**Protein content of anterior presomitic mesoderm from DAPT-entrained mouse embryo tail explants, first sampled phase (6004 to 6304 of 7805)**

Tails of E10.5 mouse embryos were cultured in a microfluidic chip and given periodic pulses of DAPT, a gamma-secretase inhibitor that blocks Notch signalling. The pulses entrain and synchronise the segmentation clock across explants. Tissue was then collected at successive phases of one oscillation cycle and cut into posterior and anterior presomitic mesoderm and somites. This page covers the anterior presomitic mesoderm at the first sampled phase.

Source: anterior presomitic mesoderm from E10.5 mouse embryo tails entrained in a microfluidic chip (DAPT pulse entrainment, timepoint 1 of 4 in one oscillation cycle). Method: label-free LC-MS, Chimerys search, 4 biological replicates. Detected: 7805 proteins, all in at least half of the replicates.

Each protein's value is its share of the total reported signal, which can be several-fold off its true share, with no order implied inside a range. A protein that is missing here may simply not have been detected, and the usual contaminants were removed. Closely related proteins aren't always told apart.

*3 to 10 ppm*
Acod1 Cis-aconitate decarboxylase
Aebp2 Zinc finger protein AEBP2
Ap4b1 AP complex subunit beta
Arhgap32 Rho GTPase-activating protein 32
Atg101 Autophagy-related protein 101
B4galt1 Beta-1,4-galactosyltransferase 1
Bcl7c B-cell CLL/lymphoma 7 protein family member C
Birc5 Baculoviral IAP repeat-containing protein 5
Btbd2 BTB (POZ) domain-containing 2
Cbx8 Chromobox protein homolog 8
Ccdc127 Coiled-coil domain-containing protein 127
Cd40 Tumor necrosis factor receptor superfamily member 5
Cd44 CD44 antigen
Ctbs Di-N-acetylchitobiase
Dnajb4 DnaJ homolog subfamily B member 4
Dusp28 Dual specificity phosphatase 28
Dvl3 Segment polarity protein dishevelled homolog DVL-3
Eif4ebp2 Eukaryotic translation initiation factor 4E-binding protein 2
Extl3 Exostoses (Multiple)-like 3
Fbh1 Putative uncharacterized protein
Foxb1 Forkhead box protein B1
Ghitm Growth hormone-inducible transmembrane protein
Glt8d1 Glycosyltransferase 8 domain-containing protein 1
Hdac7 Histone deacetylase 7
Iap IgE-binding protein
Ifrd1 Interferon-related developmental regulator 1
Itsn2 Intersectin-2
Krcc1 Lysine-rich coiled-coil protein 1
Ldlrap1 Low density lipoprotein receptor adapter protein 1
Mospd2 Motile sperm domain-containing protein 2
Naglu Naglu
Nfrkb Nuclear factor related to kappa-B-binding protein
Nsun6 tRNA (cytosine(72)-C(5))-methyltransferase NSUN6
Otub2 Ubiquitin thioesterase
Pdf Peptide deformylase, mitochondrial
Ppm1d Putative uncharacterized protein
Q8K039 Uncharacterized protein KIAA1143 homolog
Q91WD4 UPF0415 protein C7orf25 homolog
Slc7a6 Y+L amino acid transporter 2
Synj2bp Synaptojanin-2-binding protein
Tacstd2 Tumor-associated calcium signal transducer 2
Txndc15 Thioredoxin domain-containing protein 15
Vav3 Guanine nucleotide exchange factor VAV3

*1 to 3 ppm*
0610012G03Rik RIKEN cDNA 0610012G03 gene
Aagab Alpha- and gamma-adaptin-binding protein p34
Abraxas1 BRCA1-A complex subunit Abraxas 1
Actn3 Alpha-actinin-3
Acy3 N-acyl-aromatic-L-amino acid amidohydrolase (carboxylate-forming)
Acyp2 Acylphosphatase-2
Akap5 A-kinase anchor protein 5
Amfr Putative uncharacterized protein
Amz2 Archaemetzincin-2
Anapc11 Anaphase-promoting complex subunit 11
Ankmy2 Ankyrin repeat and MYND domain-containing protein 2
Ano10 Anoctamin-10
Anpep Aminopeptidase N
Ap1s2 AP-1 complex subunit sigma-2
Apex2 DNA-(apurinic or apyrimidinic site) lyase
Arap1 Arf-GAP with Rho-GAP domain, ANK repeat and PH domain-containing protein 1
Arhgdib Rho GDP-dissociation inhibitor 2
Arhgef10 Putative uncharacterized protein
Asb6 Putative uncharacterized protein
Atf6b Cyclic AMP-dependent transcription factor ATF-6 beta
Atrip ATR-interacting protein
Banp Protein BANP
Bet1 BET1 homolog
Bloc1s4 Biogenesis of lysosome-related organelles complex 1 subunit 4
Bltp1 Bridge-like lipid transfer protein family member 1
Ca4 Carbonic anhydrase 4
Cacfd1 Calcium channel flower homolog
Capn6 Calpain-6
Cbr2 Carbonyl reductase 2, isoform CRA_b
Ccnc Ccnc protein
Ccny Cyclin-Y
Cdk10 Cyclin-dependent kinase 10
Cenpk Centromere protein K
Cenpp Centromere protein P
Cep250 Centrosome-associated protein CEP250
Ciao2a Cytosolic iron-sulfur assembly component 2A
Cldn3 Claudin
Cmtm4 CKLF-like MARVEL transmembrane domain-containing protein 4
Cobl Cordon-bleu
Col3a1 MKIAA4231 protein
Commd10 COMM domain-containing protein 10
Coq4 Ubiquinone biosynthesis protein COQ4 homolog, mitochondrial
Coq8b Atypical kinase COQ8B, mitochondrial
Cox19 Cytochrome c oxidase assembly protein COX19
Crppa D-ribitol-5-phosphate cytidylyltransferase
Ctdsp1 CTD (Carboxy-terminal domain, RNA polymerase II, polypeptide A) small phosphatase 1
Cuedc1 CUE domain containing 1
Cyld Ubiquitin carboxyl-terminal hydrolase CYLD
cytb Cytochrome b
D17H6S56E-5 Envelope protein
D3Ertd751e UPF0462 protein C4orf33 homolog
Dapk1 Death-associated protein kinase 1
Des Desmin
Dkk1 Dickkopf-related protein 1
Dnaaf2 Protein kintoun
Dnajb2 DnaJ homolog subfamily B member 2
Dnal4 Dynein light chain 4, axonemal
Dock5 Dedicator of cytokinesis protein 5
Dok1 Docking protein 1
Dpy19l1 Protein C-mannosyl-transferase DPY19L1
Ece2 Endothelin-converting enzyme 2
Eif2s3y Putative uncharacterized protein
Eps8 Putative uncharacterized protein
Faap100 Fanconi anemia core complex-associated protein 100
Fabp3-ps1 Uncharacterized protein
Fam135a Protein FAM135A
Fam168a Protein FAM168A
Fam83d Protein FAM83D
Fbrs Probable fibrosin-1
Fbxl12 F-box and leucine-rich repeat protein 12, isoform CRA_b
Fbxo45 F-box/SPRY domain-containing protein 1
Fgd6 FYVE, RhoGEF and PH domain-containing protein 6
Fgf17 Fibroblast growth factor
Foxo4 Forkhead box protein O4
Fst Follistatin
Fundc2 FUN14 domain-containing protein 2
Fv1 Friend virus susceptibility protein 1
Gdpd1 Lysophospholipase D GDPD1
Gk Glycerol kinase
Gmnn Geminin
Gnpda2 Glucosamine-6-phosphate deaminase 2
Gorasp1 Putative uncharacterized protein
Gpat3 Glycerol-3-phosphate acyltransferase 3
Gpat4 Glycerol-3-phosphate acyltransferase 4
Gramd4 Gramd4 protein
Grap GRB2-related adapter protein
Gstcd Glutathione S-transferase C-terminal domain-containing protein
Gtf2h3 General transcription factor IIH, polypeptide 3
Hapln3 Hyaluronan and proteoglycan link protein 3
Haus2 HAUS augmin-like complex subunit 2
Hdac4 Histone deacetylase 4
Hebp1 Heme binding protein 1
Hectd3 E3 ubiquitin-protein ligase HECTD3
Hipk2 Homeodomain-interacting protein kinase 2
Hltf Helicase-like transcription factor
Hook1 Protein Hook homolog 1
Hook2 Protein Hook homolog 2
Icam1 Intercellular adhesion molecule 1
Idua Putative uncharacterized protein
Ift46 Intraflagellar transport protein 46 homolog
Ino80b INO80 complex subunit B
Islr Immunoglobulin superfamily containing leucine-rich repeat protein
Itfg2 KICSTOR complex protein ITFG2
Itga2b Integrin alpha 2b
Kctd17 MCG13350, isoform CRA_b
Kdm8 Bifunctional peptidase and arginyl-hydroxylase JMJD5
Kiaa1549 UPF0606 protein KIAA1549
Kif21b Kinesin-like protein KIF21B
Klhl7 Kelch-like protein 7
Knl1 Outer kinetochore KNL1 complex subunit KNL1
L3mbtl2 Lethal(3)malignant brain tumor-like protein 2
Laptm4a Lysosomal-associated transmembrane protein 4A
Lats1 Serine/threonine-protein kinase LATS1
Lpcat3 Lysophospholipid acyltransferase 5
Lrrc1 MKIAA4018 protein
Lrrc14 Leucine-rich repeat-containing protein 14
Lrrc42 Leucine-rich repeat-containing protein 42
Lrrcc1 Leucine rich repeat and coiled-coil domain containing 1, isoform CRA_a
Lrrn1 Leucine-rich repeat neuronal protein 1
Lyplal1 Lysophospholipase-like protein 1
Madd MAP kinase-activating death domain protein
Magi3 Membrane associated guanylate kinase, WW and PDZ domain containing 3, isoform CRA_a
Maml1 Mastermind-like protein 1
Mark1 Non-specific serine/threonine protein kinase
Mbd2 Methyl-CpG-binding domain protein 2
Mboat2 Membrane-bound glycerophospholipid O-acyltransferase 2
Mea1 Male-enhanced antigen 1
Mgat5 Mannoside acetylglucosaminyltransferase 5
Micu1 Calcium uptake protein 1, mitochondrial
Mindy3 Ubiquitin carboxyl-terminal hydrolase MINDY-3
Mindy4 Probable ubiquitin carboxyl-terminal hydrolase MINDY-4
Mocs1 Molybdenum cofactor biosynthesis protein 1
Mpc2 Mitochondrial pyruvate carrier 2
Mrpl10 Large ribosomal subunit protein uL10m
Mtbp Mdm2-binding protein
Mterf4 Transcription termination factor 4, mitochondrial
Mtif3 Translation initiation factor IF-3, mitochondrial
Mycn N-myc proto-oncogene protein
Mzt1 Mitotic-spindle organizing protein 1
N4bp2l2 NEDD4-binding protein 2-like 2
Nap1l5 Nucleosome assembly protein 1-like 5
Necap2 Putative uncharacterized protein
Nek3 Serine/threonine-protein kinase Nek3
Ninl Ninein-like protein
Nkapd1 Expressed sequence AU019823
Nr2c1 Nuclear receptor subfamily 2 group C member 1
Nt5dc1 5'-nucleotidase domain-containing protein 1
Ociad2 OCIA domain-containing protein 2
Optn Optineurin
Osbpl2 Oxysterol-binding protein
Pcdhgc3 Protocadherin gamma C3
Pcsk9 Proprotein convertase subtilisin/kexin type 9
Pdcd2l Programmed cell death protein 2-like
Pdgfa Platelet derived growth factor, alpha, isoform CRA_a
Pex7 Peroxisomal targeting signal 2 receptor
Phactr2 Phosphatase and actin regulator
Pibf1 Progesterone immunomodulatory-binding factor 1
Pip5k1a Phosphatidylinositol 4-phosphate 5-kinase type-1 alpha
Pknox1 Homeobox protein PKNOX1
Plpp3 Phospholipid phosphatase 3
Plxna3 Plexin-A3
Pnpla8 Calcium-independent phospholipase A2-gamma
Polr3h Putative uncharacterized protein
Prdm15 PR domain zinc finger protein 15
Prkca Protein kinase C
Prr14 Proline-rich protein 14
Psd3 PH and SEC7 domain-containing protein 3
Ptpn3 Tyrosine-protein phosphatase non-receptor type 3
Pwwp2a PWWP domain-containing protein 2A
Q8BGC1 UPF0489 protein C5orf22 homolog
Q8C3W1 Uncharacterized protein C1orf198 homolog
R3hdm1 R3H domain-containing 1
R3hdm4 C030046I01Rik protein
Rab3il1 Guanine nucleotide exchange factor for Rab-3A
Rab3ip RAB3A interacting protein, isoform CRA_b
Rangrf Ran guanine nucleotide release factor
Rapgef6 Rap guanine nucleotide exchange factor (GEF) 6
Rassf8 Ras association domain-containing protein 8
Rbm4b RNA-binding protein 4B
Rce1 CAAX prenyl protease 2
Rflnb Refilin-B
Rlim E3 ubiquitin-protein ligase RLIM
Rmc1 Putative uncharacterized protein
Rnf130 E3 ubiquitin-protein ligase RNF130
Rnf34 E3 ubiquitin-protein ligase RNF34
Rps6kb2 Ribosomal protein S6 kinase beta-2
Rtn4ip1 Reticulon 4 interacting protein 1
Sacs Sacsin
Scamp2 Secretory carrier-associated membrane protein 2
Scap Sterol regulatory element-binding protein cleavage-activating protein
Scml2 Sex comb on midleg-like 2 (Drosophila)
Scube3 Signal peptide, CUB and EGF-like domain-containing protein 3
Serpinf1 Pigment epithelium-derived factor
Sfrp2 Putative uncharacterized protein
Sft2d3 Vesicle transport protein SFT2C
Sh3bgrl2 SH3 domain-binding glutamic acid-rich-like protein
Sirt5 NAD-dependent protein deacylase sirtuin-5, mitochondrial
Siva1 Apoptosis regulatory protein Siva
Slc38a10 Putative sodium-coupled neutral amino acid transporter 10
Slc44a1 Choline transporter-like protein 1
Slc5a3 Sodium/myo-inositol cotransporter
Smcr8 Guanine nucleotide exchange protein SMCR8
Smpdl3a Cyclic GMP-AMP phosphodiesterase SMPDL3A
Smpdl3b Putative uncharacterized protein
Smtn Smoothelin
Smurf2 E3 ubiquitin-protein ligase SMURF2
Snai1 Snai1 protein
Snapc2 snRNA-activating protein complex subunit 2
Snrnp48 U11/U12 small nuclear ribonucleoprotein 48 kDa protein
Sost Sclerostin
Spindoc Spindlin interactor and repressor of chromatin-binding protein
Spryd7 SPRY domain-containing protein 7
Stom Stomatin
Ston2 Stonin-2
Tada2a Transcriptional adapter 2-alpha
Tbc1d24 TBC1 domain family member 24
Tbck TBC domain-containing protein kinase-like protein
Tigar Fructose-2,6-bisphosphatase TIGAR
Timp2 Metalloproteinase inhibitor 2
Tinf2 Putative uncharacterized protein
Tm2d2 TM2 domain-containing protein 2
Tm7sf3 Transmembrane 7 superfamily member 3
Tmem87b Transmembrane protein 87B
Tmem98 Transmembrane protein 98
Tnfaip8 Tumor necrosis factor alpha-induced protein 8
Tnfrsf19 Tumor necrosis factor receptor superfamily member 19
Tom1l1 TOM1-like protein 1
Tom1l2 TOM1-like protein 2
Tpgs1 Gene trap ROSA b-geo 22
Tpmt Thiopurine S-methyltransferase
Traf2 Putative uncharacterized protein
Tram1 Translocating chain-associated membrane protein
Triap1 TP53-regulated inhibitor of apoptosis 1
Tsku Leucine rich repeat containing 54, isoform CRA_a
Tspan3 Tetraspanin
Tsr3 18S rRNA aminocarboxypropyltransferase
Ttc28 Tetratricopeptide repeat protein 28
Ttc33 Tetratricopeptide repeat protein 33
Ttc7b Tetratricopeptide repeat protein 7B
Ttl Tubulin--tyrosine ligase
Tubb3 Tubulin beta-3 chain
Tubgcp5 Gamma-tubulin complex component 5
Ube2b Ubiquitin-conjugating enzyme E2 B
Unc5b Putative uncharacterized protein
Uqcc4 Ubiquinol-cytochrome c reductase complex assembly factor 4
Vamp8 Vesicle-associated membrane protein 8
Vti1a Vesicle transport through interaction with t-SNAREs homolog 1A
Wdr24 GATOR2 complex protein WDR24
Wdr41 WD repeat-containing protein 41
Xylb Xylulose kinase
Zc3h3 Putative uncharacterized protein
Zcchc17 Zinc finger CCHC domain-containing protein 17
Zfp60 Putative uncharacterized protein
Zfp90 Zinc finger protein 90
Zfyve21 Zinc finger FYVE domain-containing protein 21
Zfyve9 Zinc finger FYVE domain-containing protein
Znf655 Zinc finger protein 655
Zzz3 ZZ-type zinc finger-containing protein 3